fadD5 Long-chain-fatty-acid--CoA ligase FadD13, Mycobacterium marinum [B2HMT7]

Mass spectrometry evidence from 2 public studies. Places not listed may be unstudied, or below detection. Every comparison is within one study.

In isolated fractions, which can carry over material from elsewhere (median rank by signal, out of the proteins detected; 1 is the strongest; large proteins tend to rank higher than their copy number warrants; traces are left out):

- cultured cells, cell surface: no. 390 of 1500 (1 study)
- cultured cells, culture medium: no. 470 of 1800 (1 study)

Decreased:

- pecA deletion vs wild type [surface-associated protein fraction (Genapol X-080 extract) of Mycobacterium marinum cultures]: 2.3× (n=3)
- pecA/pecB/pecC triple frameshift mutant vs wild type [surface-associated protein fraction (Genapol X-080 extract) of Mycobacterium marinum cultures]: 2.3× (n=3)